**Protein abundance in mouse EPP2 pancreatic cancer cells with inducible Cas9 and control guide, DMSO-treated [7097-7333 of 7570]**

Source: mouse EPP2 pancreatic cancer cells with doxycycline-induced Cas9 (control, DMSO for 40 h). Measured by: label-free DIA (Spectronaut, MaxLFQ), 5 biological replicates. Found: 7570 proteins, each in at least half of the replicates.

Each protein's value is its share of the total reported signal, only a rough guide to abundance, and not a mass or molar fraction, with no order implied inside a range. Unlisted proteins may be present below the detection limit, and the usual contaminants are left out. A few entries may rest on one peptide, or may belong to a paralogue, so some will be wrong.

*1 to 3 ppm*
4930522L14Rik (RIKEN cDNA 4930522L14 gene) [E9QAG4]; Aamdc (Mth938 domain-containing protein) [Q8R0P4]; Abtb2 (Ankyrin repeat and BTB/POZ domain-containing protein 2) [Q7TQI7]; Acap3 (Arf-GAP with coiled-coil, ANK repeat and PH domain-containing protein) [Q6NXL5]; Ackr3 (Atypical chemokine receptor 3) [P56485]; Acp2 (Lysosomal acid phosphatase) [P24638]; Adck5 (Uncharacterized aarF domain-containing protein kinase 5) [Q80V03]; Adcy7 (Adenylate cyclase type 7) [P51829]; Ahr (Aryl hydrocarbon receptor) [P30561]; Aig1 (Androgen-induced gene 1 protein) [Q9D8B1]; Akap7 (A-kinase anchor protein 7 isoform gamma) [Q7TN79]; Amotl2 (Angiomotin-like protein 2) [Q8K371]; Ankmy1 (Ankyrin repeat and MYND domain-containing protein 1) [Q8C0W1]; Ankrd13b (Ankyrin repeat domain-containing protein 13B) [Q5F259]; Ankrd46 (Ankyrin repeat domain-containing protein 46) [Q8BTZ5]; Ankrd9 (Ankyrin repeat domain-containing protein 9) [Q8BH83]; Ap3m2 (AP-3 complex subunit mu-2) [Q8R2R9]; Ap5m1 (AP-5 complex subunit mu-1) [Q8BJ63]; Arhgap31 (Rho GTPase-activating protein 31) [A6X8Z5]; Arhgap42 (Rho GTPase-activating protein 42) [B2RQE8]; Armc5 (Armadillo repeat-containing protein 5) [Q5EBP3]; Atat1 (Alpha-tubulin N-acetyltransferase 1) [Q8K341]; Atg10 (Ubiquitin-like-conjugating enzyme ATG10) [Q8R1P4]; Atg4a-ps (Cysteine protease) [A0A0G2JFS9]; Atp11b (Phospholipid-transporting ATPase IF) [Q6DFW5]; B4galt3 (Beta-1,4-galactosyltransferase 3) [Q91YY2]; Bach1 (Transcription regulator protein BACH1) [P97302]; Bola3 (BolA-like protein 3) [Q8CEI1].
Braf (Serine/threonine-protein kinase B-raf) [P28028]; Bsdc1 (BSD domain-containing protein 1) [Q80Y55]; C2cd5 (C2 domain-containing protein 5) [Q7TPS5]; Castor2 (Cytosolic arginine sensor for mTORC1 subunit 2) [Q8CAB8]; Ccdc14 (Coiled-coil domain-containing protein 14) [Q8K2J4]; Ccdc28a (Coiled-coil domain containing 28A) [Q8CEI3]; Ccdc71 (Coiled-coil domain-containing protein 71) [Q8VEG0]; Ccm2 (Cerebral cavernous malformations protein 2 homolog) [Q8K2Y9]; Ccnd2 (G1/S-specific cyclin-D2) [P30280]; Ccnf (Cyclin-F) [P51944]; Ccnl2 (Cyclin-L2) [Q9JJA7]; Ccnt2 (Cyclin-T2) [Q7TQK0]; Cdc42bpg (Serine/threonine-protein kinase MRCK gamma) [Q80UW5]; Cdc7 (Cell division cycle 7-related protein kinase) [Q9Z0H0]; Cdh3 (Cadherin-3) [P10287]; Cdr2 (Cerebellar degeneration-related protein 2) [P97817]; Cebpzos (Protein CEBPZOS) [Q8BTE5]; Cenpl (Centromere protein L) [Q3U3S3]; Cenpo (Centromere protein O) [Q8K015]; Cep350 (Centrosome-associated protein 350) [E9Q309]; Cibar1 (CBY1-interacting BAR domain-containing protein 1) [Q8BP22]; Cntrl (Centriolin) [A2AL36]; Col27a1 (Collagen alpha-1(XXVII) chain) [Q5QNQ9]; Cpeb4 (Cytoplasmic polyadenylation element-binding protein 4) [Q7TN98]; Cptp (Ceramide-1-phosphate transfer protein) [Q8BS40]; D17h6s53e (Uncharacterized protein C6orf47 homolog) [Q9Z1R4]; D8Ertd738e (Leydig cell tumor 10 kDa protein homolog) [Q8R1F0]; Dbn1 (Drebrin) [Q9QXS6].
Dcaf12 (DDB1- and CUL4-associated factor 12) [Q8BGZ3]; Dcaf17 (DDB1- and CUL4-associated factor 17) [Q3TUL7]; Depdc1b (DEP domain-containing protein 1B) [Q8BH88]; Dgat1 (Diacylglycerol O-acyltransferase 1) [Q9Z2A7]; Dhrs9 (Dehydrogenase/reductase SDR family member 9) [Q58NB6]; Diaph2 (Protein diaphanous homolog 2) [O70566]; Dnaaf9 (Dynein axonemal assembly factor 9) [Q7TT23]; Dolpp1 (Dolichyldiphosphatase 1) [Q9JMF7]; Dop1a (Protein DOP1A) [Q8BL99]; Dtna (Dystrobrevin alpha) [Q9D2N4]; E2f3 (Transcription factor E2F3) [O35261]; E2f7 (Transcription factor E2F7) [Q6S7F2]; Ebf3/Ebf1 (Transcription factor COE3) [O08791]; Ece1 (Endothelin-converting enzyme 1) [Q4PZA2]; Elmod2 (ELMO domain-containing protein 2) [Q8BGF6]; Enkd1 (Enkurin domain-containing protein 1) [Q7TSV9]; Entpd5 (Ectonucleoside triphosphate diphosphohydrolase 5) [Q9WUZ9]; Epha4 (Ephrin type-A receptor 4) [Q03137]; Erbb2 (Receptor tyrosine-protein kinase erbB-2) [P70424]; Ercc5 (DNA excision repair protein ERCC-5) [P35689]; Ercc6 (DNA excision repair protein ERCC-6) [F8VPZ5]; Ets1 (Protein C-ets-1) [P27577]; Evc2 (Limbin) [Q8K1G2]; Fam117a (Protein FAM117A) [Q7TNF9]; Fam193b (Protein FAM193B) [Q3U2K0]; Fancg (Fanconi anemia group G protein homolog) [Q9EQR6]; Fastkd3 (FAST kinase domain-containing protein 3, mitochondrial) [Q8BSN9]; Fbxl3 (F-box/LRR-repeat protein 3) [Q8C4V4].
Fkrp (Ribitol 5-phosphate transferase FKRP) [Q8CG64]; Foxm1 (Forkhead box protein M1) [O08696]; Galns (N-acetylgalactosamine-6-sulfatase) [Q571E4]; Gas7 (Growth arrest-specific protein 7) [Q60780]; Gbp2 (Guanylate-binding protein 2) [Q9Z0E6]; Ghdc (GH3 domain-containing protein) [Q99J23]; Gmcl1 (Germ cell-less protein-like 1) [Q920G9]; Gpat3 (Glycerol-3-phosphate acyltransferase 3) [Q8C0N2]; Gpnmb (Transmembrane glycoprotein NMB) [Q99P91]; Hdhd3 (Haloacid dehalogenase-like hydrolase domain-containing protein 3) [Q9CYW4]; Helq (Helicase POLQ-like) [Q2VPA6]; Hivep1 (Zinc finger protein 40) [Q03172]; Hmbox1 (Homeobox-containing protein 1) [Q8BJA3]; Hmgcr (3-hydroxy-3-methylglutaryl-coenzyme A reductase) [Q01237]; Hspa12a (Heat shock 70 kDa protein 12A) [Q8K0U4]; Icmt (Protein-S-isoprenylcysteine O-methyltransferase) [Q9EQK7]; Ip6k1 (Inositol hexakisphosphate kinase 1) [Q6PD10]; Itpkb (Kinase) [B2RXC2]; Itpripl2 (Inositol 1,4,5-trisphosphate receptor-interacting protein-like 2) [Q3UV16]; Jarid2 (Protein Jumonji) [Q62315]; Katnbl1 (KATNB1-like protein 1) [Q9CWJ3]; Katnip (Katanin-interacting protein) [Q8C753]; Kidins220 (Kinase D-interacting substrate 220) [E9Q9B7]; Kif3c (Kinesin-like protein KIF3C) [O35066]; Klf4 (Krueppel-like factor 4) [Q60793]; Lamtor4 (Ragulator complex protein LAMTOR4) [Q8CF66]; Lmcd1 (LIM and cysteine-rich domains protein 1) [Q8VEE1]; Lrig3 (Leucine-rich repeats and immunoglobulin-like domains protein 3) [Q6P1C6].
Lyrm9 (LYR motif-containing protein 9) [Q3UN90]; Malsu1 (Mitochondrial assembly of ribosomal large subunit protein 1) [Q9CWV0]; Manbal (Protein MANBAL) [Q9D8X0]; Mecom (Histone-lysine N-methyltransferase MECOM) [P14404]; Mettl25 (Probable methyltransferase-like protein 25) [Q6NXH8]; Miga1 (Mitoguardin 1) [Q4QQM5]; Mmp2 (72 kDa type IV collagenase) [P33434]; Mpp2 (MAGUK p55 subfamily member 2) [Q9WV34]; Mppe1 (Metallophosphoesterase 1) [Q80XL7]; Msl3 (MSL complex subunit 3) [Q9WVG9]; Mtg2 (Mitochondrial ribosome associated GTPase 2) [A2AFK4]; Myc (Myc proto-oncogene protein) [P01108]; N4bp3 (NEDD4-binding protein 3) [Q8C7U1]; Ncoa7 (Nuclear receptor coactivator 7) [Q6DFV7]; Ndst1 (Bifunctional heparan sulfate N-deacetylase/N-sulfotransferase 1) [Q3UHN9]; Ndufb1 (NADH dehydrogenase [ubiquinone] 1 beta subcomplex subunit 1) [P0DN34]; Nfatc4 (Nuclear factor of activated T-cells, cytoplasmic 4) [Q8K120]; Nrif2/Nrif1 (Neurotrophin receptor-interacting factor 2) [Q921B4]; Ntn3 (Netrin-3) [Q9R1A3]; Nudt13 (NAD(P)H pyrophosphatase NUDT13, mitochondrial) [Q8JZU0]; Nudt15 (Nucleotide triphosphate diphosphatase NUDT15) [Q8BG93]; Nudt8 (Mitochondrial coenzyme A diphosphatase NUDT8) [Q9CR24]; Nupr1 (Nuclear protein 1) [Q9WTK0]; Nwd2 (NACHT and WD repeat domain-containing protein 2) [Q6P5U7]; Odf2 (Outer dense fiber protein 2) [A3KGV1]; Odf2l (Protein BCAP) [Q9D478]; P3h3 (Prolyl 3-hydroxylase 3) [Q8CG70]; Pde3b (cGMP-inhibited 3',5'-cyclic phosphodiesterase 3B) [Q61409].
Pde5a (cGMP-specific 3',5'-cyclic phosphodiesterase) [Q8CG03]; Pex12 (Peroxisome assembly protein 12) [Q8VC48]; Pex26 (Peroxisome assembly protein 26) [Q8BGI5]; Phc1 (Polyhomeotic-like protein 1) [Q64028]; Phf20 (PHD finger protein 20) [Q8BLG0]; Phlda1 (Pleckstrin homology-like domain family A member 1) [Q62392]; Plekhg2 (Pleckstrin homology domain-containing family G member 2) [Q6KAU7]; Plk4 (Serine/threonine-protein kinase PLK4) [Q64702]; Ppp2r3a (3222402P14Rik protein) [B2RXC8]; Prdm5 (PR domain zinc finger protein 5) [Q9CXE0]; Pstk (L-seryl-tRNA(Sec) kinase) [Q8BP74]; Ptprb (Receptor-type tyrosine-protein phosphatase beta) [B2RU80]; Ptprn (Receptor-type tyrosine-protein phosphatase-like N) [Q60673]; Rbp1 (Retinol-binding protein 1) [Q00915]; Rfx5 (DNA-binding protein Rfx5) [Q9JL61]; Rgs10 (Regulator of G-protein signaling 10) [Q9CQE5]; Rnaset2a/Rnaset2b (Ribonuclease T2-A) [C0HKG5]; Rnf115 (E3 ubiquitin-protein ligase RNF115) [Q9D0C1]; Rnf149 (E3 ubiquitin-protein ligase RNF149) [Q3U2C5]; Rpgrip1l (Protein fantom) [Q8CG73]; S100a16 (Protein S100-A16) [Q9D708]; Samtor (S-adenosylmethionine sensor upstream of mTORC1) [Q8BXK4]; Saraf (Store-operated calcium entry-associated regulatory factor) [Q8R3Q0]; Scarb2 (Lysosome membrane protein 2) [O35114]; Sclt1 (Sodium channel and clathrin linker 1) [G5E861]; Secisbp2l (Selenocysteine insertion sequence-binding protein 2-like) [Q6A098]; Senp2 (Sentrin-specific protease 2) [Q91ZX6]; Septin5 (Septin-5) [Q9Z2Q6].
Setd1b (Histone-lysine N-methyltransferase SETD1B) [Q8CFT2]; Sh3bp5 (SH3 domain-binding protein 5) [Q9Z131]; Slc20a1 (Sodium-dependent phosphate transporter 1) [Q61609]; Slc7a11 (Cystine/glutamate transporter) [Q9WTR6]; Smim26 (Gene model 561, (NCBI)) [Q3V460]; Snai1 (Zinc finger protein SNAI1) [Q02085]; Snapc4 (snRNA-activating protein complex subunit 4) [Q8BP86]; Snrnp35 (U11/U12 small nuclear ribonucleoprotein 35 kDa protein) [Q9D384]; Snrnp48 (U11/U12 small nuclear ribonucleoprotein 48 kDa protein) [Q9D361]; Snx10 (Sorting nexin-10) [Q9CWT3]; Snx25 (Sorting nexin-25) [Q3ZT31]; Sorcs2 (VPS10 domain-containing receptor SorCS2) [Q9EPR5]; Sos2 (Son of sevenless homolog 2) [Q02384]; Sptbn2 (Spectrin beta chain) [Q68FG2]; Srek1ip1 (Protein SREK1IP1) [Q4V9W2]; Ssh1 (Protein phosphatase Slingshot homolog 1) [Q76I79]; Stk11ip (Serine/threonine-protein kinase 11-interacting protein) [Q3TAA7]; Synpo (Synaptopodin) [Q8CC35]; Tbc1d12 (TBC1 domain family member 12) [Q6A039]; Tbc1d19 (TBC1 domain family, member 19) [Q8VDV7]; Tepsin (AP-4 complex accessory subunit Tepsin) [Q3U3N6]; Thtpa (Thiamine-triphosphatase) [Q8JZL3]; Tmed3 (Transmembrane emp24 domain-containing protein 3) [Q78IS1]; Tmem129 (E3 ubiquitin-protein ligase TM129) [Q8K304]; Tmem175 (Endosomal/lysosomal proton channel TMEM175) [Q9CXY1]; Tmem39a (Transmembrane protein 39A) [Q9CYC3]; Tmf1 (TATA element modulatory factor) [B9EKI3]; Tnfrsf22 (Tumor necrosis factor receptor superfamily member 22) [Q9ER62].
Tnks (Poly [ADP-ribose] polymerase tankyrase-1) [Q6PFX9]; Tspyl1 (Testis-specific Y-encoded-like protein 1) [O88852]; Tspyl2 (Testis-specific Y-encoded-like protein 2) [Q7TQI8]; Ttf1 (Transcription termination factor 1) [Q62187]; Ttn (Titin) [A2ASS6]; Ttpal (Alpha-tocopherol transfer protein-like) [Q9D3D0]; Tysnd1 (Peroxisomal leader peptide-processing protease) [Q9DBA6]; Ubn1 (Ubinuclein-1) [Q4G0F8]; Ubn2 (Ubinuclein-2) [Q80WC1]; Ufsp1 (Ufm1-specific protease 1) [Q9CZP0]; Usp27x (Ubiquitin carboxyl-terminal hydrolase 27) [Q8CEG8]; Usp6nl (USP6 N-terminal-like protein) [Q80XC3]; Vdac3 (Non-selective voltage-gated ion channel VDAC3) [Q60931]; Vmn1r209 (Vomeronasal type-1 receptor) [Q5NC97]; Wfs1 (Wolframin) [P56695]; Yipf6 (Protein YIPF6) [Q8BR70]; Zbtb1 (Zinc finger and BTB domain-containing protein 1) [Q91VL9]; Zbtb14 (Zinc finger and BTB domain-containing protein 14) [Q08376]; Zbtb7b (Zinc finger and BTB domain-containing protein 7B) [Q64321]; Zc3h3 (Zinc finger CCCH domain-containing protein 3) [Q8CHP0]; Zfp111 (Zinc finger protein 111) [Q9R164]; Zfp493 (Zinc finger protein 493) [E9Q1L8]; Zfp9 (Zinc finger protein 9) [Q8BIS1]; Zfp958 (Zinc finger protein 958) [Q99LG7]; Zfp97 (Zinc finger protein 97) [E9PZP6]; Zfp971 (Zinc finger protein 971) [A2BFG8]; Zfyve27 (Protrudin) [Q3TXX3]; Zgrf1 (5'-3' DNA helicase ZGRF1) [Q0VGT4].
Zik1 (Zinc finger protein interacting with ribonucleoprotein K) [Q80YP6]; Zkscan3 (Zinc finger protein with KRAB and SCAN domains 3) [Q91VW9]; Zkscan4 (Zinc finger with KRAB and SCAN domains 4) [Q5SZT6]; Znf260 (Zinc finger protein 260) [Q62513]; Znf276 (Zinc finger protein 276) [Q8CE64]; Znf354b (Zinc finger protein 354B) [Q9QXT9]; Znf496 (Zinc finger protein 496) [Q5SXI5]; Znf574 (Zinc finger protein 574) [Q8BY46]; Znf652 (Zinc finger protein 652) [Q5DU09]; Znf655 (Zinc finger protein 655) [Q9CZP3]; Znf768 (Zinc finger protein 768) [Q8R0T2]; Zzz3 (ZZ-type zinc finger-containing protein 3) [Q6KAQ7].

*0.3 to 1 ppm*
Ccn3 (CCN family member 3) [Q64299].